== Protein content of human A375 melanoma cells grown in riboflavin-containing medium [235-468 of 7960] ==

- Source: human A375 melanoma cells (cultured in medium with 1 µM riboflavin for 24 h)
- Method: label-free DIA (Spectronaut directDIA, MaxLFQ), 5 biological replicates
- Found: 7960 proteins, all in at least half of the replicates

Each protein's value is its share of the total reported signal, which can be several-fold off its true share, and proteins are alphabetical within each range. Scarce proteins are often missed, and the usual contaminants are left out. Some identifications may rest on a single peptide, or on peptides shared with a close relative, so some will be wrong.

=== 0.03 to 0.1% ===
gene,protein_name
AARS1,"Alanine--tRNA ligase, cytoplasmic"
ACLY,ATP-citrate synthase
ACTN1,Alpha-actinin-1
ACTR3,Actin-related protein 3
ADSS2,Adenylosuccinate synthetase isozyme 2
AHSA1,Activator of 90 kDa heat shock protein ATPase homolog 1
AK2,"Adenylate kinase 2, mitochondrial"
AKR1B1,Aldo-keto reductase family 1 member B1
ALYREF,THO complex subunit 4
ANP32B,Acidic leucine-rich nuclear phosphoprotein 32 family member B
ANXA6,Annexin A6
APMAP,Adipocyte plasma membrane-associated protein
ARCN1,Coatomer subunit delta
ARPC4,Actin-related protein 2/3 complex subunit 4
ASNS,Asparagine synthetase [glutamine-hydrolyzing]
ATIC,Bifunctional purine biosynthesis protein ATIC
ATP2A2,Sarcoplasmic/endoplasmic reticulum calcium ATPase 2
ATP5F1C,"ATP synthase F(1) complex subunit gamma, mitochondrial"
ATP5MG,"ATP synthase F(0) complex subunit g, mitochondrial"
ATP5PO,"ATP synthase peripheral stalk subunit OSCP, mitochondrial"
ATXN2L,Ataxin-2-like protein
BTF3,Transcription factor BTF3
BUB3,Mitotic checkpoint protein BUB3
BZW2,eIF5-mimic protein 1
CAD,Multifunctional protein CAD
CAND1,Cullin-associated NEDD8-dissociated protein 1
CAPRIN1,Caprin-1
CBX3,Chromobox protein homolog 3
CDC42,Cell division control protein 42 homolog
CDK1,Cyclin-dependent kinase 1
CNN3,Calponin-3
COPA,Coatomer subunit alpha
COPB2,Coatomer subunit beta'
COPZ1,Coatomer subunit zeta-1
COX4I1,"Cytochrome c oxidase subunit 4 isoform 1, mitochondrial"
CTSD,Cathepsin D
CTTN,Src substrate cortactin
CYCS,Cytochrome c
DARS1,"Aspartate--tRNA ligase, cytoplasmic"
DDB1,DNA damage-binding protein 1
DDX17,Probable ATP-dependent RNA helicase DDX17
DDX39A,ATP-dependent RNA helicase DDX39A
DDX39B,Spliceosome RNA helicase DDX39B
DDX3X,ATP-dependent RNA helicase DDX3X
DDX6,Probable ATP-dependent RNA helicase DDX6
DNAJA1,DnaJ homolog subfamily A member 1
DNAJA2,DnaJ homolog subfamily A member 2
DNM1L,Dynamin-1-like protein
DPYSL2,Dihydropyrimidinase-related protein 2
DUT,"Deoxyuridine 5'-triphosphate nucleotidohydrolase, mitochondrial"
EEF1D,Elongation factor 1-delta
EHD4,EH domain-containing protein 4
EIF2S1,Eukaryotic translation initiation factor 2 subunit 1
EIF3A,Eukaryotic translation initiation factor 3 subunit A
EIF3B,Eukaryotic translation initiation factor 3 subunit B
EIF3D,Eukaryotic translation initiation factor 3 subunit D
EIF3E,Eukaryotic translation initiation factor 3 subunit E
EIF3F,Eukaryotic translation initiation factor 3 subunit F
EIF3H,Eukaryotic translation initiation factor 3 subunit H
EIF3I,Eukaryotic translation initiation factor 3 subunit I
EIF3J,Eukaryotic translation initiation factor 3 subunit J
EIF3L,Eukaryotic translation initiation factor 3 subunit L
EIF4A3,Eukaryotic initiation factor 4A-III
EIF4G1,Eukaryotic translation initiation factor 4 gamma 1
ELAVL1,ELAV-like protein 1
EPRS1,Bifunctional glutamate/proline--tRNA ligase
ERP29,Endoplasmic reticulum resident protein 29
ESD,S-formylglutathione hydrolase
ETF1,Eukaryotic peptide chain release factor subunit 1
EWSR1,RNA-binding protein EWS
FBL,rRNA 2'-O-methyltransferase fibrillarin
FH,"Fumarate hydratase, mitochondrial"
FKBP4,Peptidyl-prolyl cis-trans isomerase FKBP4
FLNB,Filamin-B
GARS1,Glycine--tRNA ligase
GART,Trifunctional purine biosynthetic protein adenosine-3
GDI2,Rab GDP dissociation inhibitor beta
GMPS,GMP synthase [glutamine-hydrolyzing]
GSN,Gelsolin
GTF3C4,General transcription factor 3C polypeptide 4
H1-3,Histone H1.3
H1-5,Histone H1.5
HADHB,"Trifunctional enzyme subunit beta, mitochondrial"
HARS1,"Histidine--tRNA ligase, cytoplasmic"
HDGF,Hepatoma-derived growth factor
HM13,Signal peptide peptidase
HMGB2,High mobility group protein B2
HNRNPA0,Heterogeneous nuclear ribonucleoprotein A0
HNRNPAB,Heterogeneous nuclear ribonucleoprotein A/B
HNRNPD,Heterogeneous nuclear ribonucleoprotein D0
HNRNPF,Heterogeneous nuclear ribonucleoprotein F
HNRNPUL2,Heterogeneous nuclear ribonucleoprotein U-like protein 2
HSD17B10,3-hydroxyacyl-CoA dehydrogenase type-2
HSP90AB4P,Putative heat shock protein HSP 90-beta 4
HYOU1,Hypoxia up-regulated protein 1
IARS1,"Isoleucine--tRNA ligase, cytoplasmic"
IARS2,"Isoleucine--tRNA ligase, mitochondrial"
ILF2,Interleukin enhancer-binding factor 2
ILF3,Interleukin enhancer-binding factor 3
IPO5,Importin-5
IPO7,Importin-7
JPT2,Jupiter microtubule associated homolog 2
KHSRP,Far upstream element-binding protein 2
KPNA2,Importin subunit alpha-1
LAP3,Cytosol aminopeptidase
LARS1,"Leucine--tRNA ligase, cytoplasmic"
LGALS1,Galectin-1
LRPPRC,"Leucine-rich PPR motif-containing protein, mitochondrial"
LZTFL1,Leucine zipper transcription factor-like protein 1
MACROH2A1,Core histone macro-H2A.1
MARS1,"Methionine--tRNA ligase, cytoplasmic"
MATR3,Matrin-3
MCM2,DNA replication licensing factor MCM2
MCM3,DNA replication licensing factor MCM3
MCM4,DNA replication licensing factor MCM4
MCM5,DNA replication licensing factor MCM5
MCM7,DNA replication licensing factor MCM7
MRTO4,mRNA turnover protein 4 homolog
MT-CO2,Cytochrome c oxidase subunit 2
MTAP,S-methyl-5'-thioadenosine phosphorylase
MYBBP1A,Myb-binding protein 1A
MYH9,Myosin-9
MYL12B/MYL12A,Myosin regulatory light chain 12B
NAMPT,Nicotinamide phosphoribosyltransferase
NANS,N-acetylneuraminate-9-phosphate synthase
NAP1L1,Nucleosome assembly protein 1-like 1
NARS1,"Asparagine--tRNA ligase, cytoplasmic"
NME2,Nucleoside diphosphate kinase B
NSUN2,RNA cytosine C(5)-methyltransferase NSUN2
NUDC,Nuclear migration protein nudC
NUDT21,Cleavage and polyadenylation specificity factor subunit 5
OAT,"Ornithine aminotransferase, mitochondrial"
PABPC1,Polyadenylate-binding protein 1
PABPC4,Polyadenylate-binding protein 4
PCNP,PEST proteolytic signal-containing nuclear protein
PDIA4,Protein disulfide-isomerase A4
PFKP,"ATP-dependent 6-phosphofructokinase, platelet type"
PGD,"6-phosphogluconate dehydrogenase, decarboxylating"
PLOD3,Multifunctional procollagen lysine hydroxylase and glycosyltransferase LH3
PPA1,Inorganic pyrophosphatase
PPP2R1A,Serine/threonine-protein phosphatase 2A 65 kDa regulatory subunit A alpha isoform
PRDX2,Peroxiredoxin-2
PRDX5,"Peroxiredoxin-5, mitochondrial"
PRPF19,Pre-mRNA-processing factor 19
PRPF8,Pre-mRNA-processing-splicing factor 8
PSMA3,Proteasome subunit alpha type-3
PSMA7,Proteasome subunit alpha type-7
PSMB1,Proteasome subunit beta type-1
PSMB6,Proteasome subunit beta type-6
PSMB7,Proteasome subunit beta type-7
PSMC1,26S proteasome regulatory subunit 4
PSMC2,26S proteasome regulatory subunit 7
PSMC3,26S proteasome regulatory subunit 6A
PSMD11,26S proteasome non-ATPase regulatory subunit 11
PSMD13,26S proteasome non-ATPase regulatory subunit 13
PSMD14,26S proteasome non-ATPase regulatory subunit 14
PSMD3,26S proteasome non-ATPase regulatory subunit 3
PSMD6,26S proteasome non-ATPase regulatory subunit 6
PTBP1,Polypyrimidine tract-binding protein 1
PUF60,Poly(U)-binding-splicing factor PUF60
QARS1,Glutamine--tRNA ligase
RAB5C,Ras-related protein Rab-5C
RARS1,"Arginine--tRNA ligase, cytoplasmic"
RBM14,RNA-binding protein 14
RBM39,RNA-binding protein 39
RBM8A,RNA-binding protein 8A
RCC1,Regulator of chromosome condensation
RCC2,Protein RCC2
RNH1,Ribonuclease inhibitor
RPL10,Large ribosomal subunit protein uL16
RPL10A,Large ribosomal subunit protein uL1
RPL12,Large ribosomal subunit protein uL11
RPL13A,Large ribosomal subunit protein uL13
RPL21,Large ribosomal subunit protein eL21
RPL3,Large ribosomal subunit protein uL3
RPL30,Large ribosomal subunit protein eL30
RPL34,Large ribosomal subunit protein eL34
RPL5,Large ribosomal subunit protein uL18
RPLP0,Large ribosomal subunit protein uL10
RPN1,Dolichyl-diphosphooligosaccharide--protein glycosyltransferase subunit 1
RPN2,Dolichyl-diphosphooligosaccharide--protein glycosyltransferase subunit 2
RPS12,Small ribosomal subunit protein eS12
RPS21,Small ribosomal subunit protein eS21
RPS24,Small ribosomal subunit protein eS24
RPS26,Small ribosomal subunit protein eS26
RPS27,Small ribosomal subunit protein eS27
RPS5,Small ribosomal subunit protein uS7
RRP12,RRP12-like protein
RSL1D1,Ribosomal L1 domain-containing protein 1
RTN4,Reticulon-4
S100A10,Protein S100-A10
S100A13,Protein S100-A13
SARNP,SAP domain-containing ribonucleoprotein
SEC61B,Protein transport protein Sec61 subunit beta
SEPTIN9,Septin-9
SERBP1,SERPINE1 mRNA-binding protein 1
SERPINH1,Serpin H1
SF3B3,Splicing factor 3B subunit 3
SLC1A5,Neutral amino acid transporter B(0)
SLC25A6,ADP/ATP translocase 3
SLC2A1,"Solute carrier family 2, facilitated glucose transporter member 1"
SLC3A2,Amino acid transporter heavy chain SLC3A2
SLC7A5,Large neutral amino acids transporter small subunit 1
SNRNP200,U5 small nuclear ribonucleoprotein 200 kDa helicase
SNRPA1,U2 small nuclear ribonucleoprotein A'
SNRPD1,Small nuclear ribonucleoprotein Sm D1
SNU13,NHP2-like protein 1
SPTAN1,"Spectrin alpha chain, non-erythrocytic 1"
SRP14,Signal recognition particle 14 kDa protein
SRSF7,Serine/arginine-rich splicing factor 7
SSBP1,"Single-stranded DNA-binding protein, mitochondrial"
STRAP,Serine-threonine kinase receptor-associated protein
SUGT1,Protein SGT1 homolog
SYNCRIP,Heterogeneous nuclear ribonucleoprotein Q
TALDO1,Transaldolase
TARS1,"Threonine--tRNA ligase 1, cytoplasmic"
TFRC,Transferrin receptor protein 1
TGM2,Protein-glutamine gamma-glutamyltransferase 2
THRAP3,Thyroid hormone receptor-associated protein 3
TMEM33,Transmembrane protein 33
TMPO,"Lamina-associated polypeptide 2, isoform alpha"
TNPO1,Transportin-1
TXN,Thioredoxin
TXNDC9,Thioredoxin domain-containing protein 9
UBA2,SUMO-activating enzyme subunit 2
UBE2I,SUMO-conjugating enzyme UBC9
UBE2K,Ubiquitin-conjugating enzyme E2 K
UBE2N,Ubiquitin-conjugating enzyme E2 N
UBE2V1,Ubiquitin-conjugating enzyme E2 variant 1
UPF1,Regulator of nonsense transcripts 1
XRCC6,X-ray repair cross-complementing protein 6
YARS1,"Tyrosine--tRNA ligase, cytoplasmic"
YWHAG,14-3-3 protein gamma
YWHAQ,14-3-3 protein theta